**RHTO_03842, Dolichyl-diphosphooligosaccharide--protein glycosyltransferase subunit 1, Rhodotorula toruloides [M7X8P2]**

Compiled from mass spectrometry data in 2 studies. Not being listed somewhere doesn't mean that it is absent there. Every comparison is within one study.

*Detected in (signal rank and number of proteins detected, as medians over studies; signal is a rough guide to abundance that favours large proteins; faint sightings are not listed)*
* cultured cells; no. 1600 of 3000 (2 studies, 1500 to 1700)

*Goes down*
* 120 h stationary phase vs 48 h exponential phase — Rhodotorula toruloides cells grown on xylose in batch bioreactors — 1.5× (n=3)
* 168 h late stationary phase vs 48 h exponential phase — Rhodotorula toruloides cells grown on xylose in batch bioreactors — 1.6× (n=3)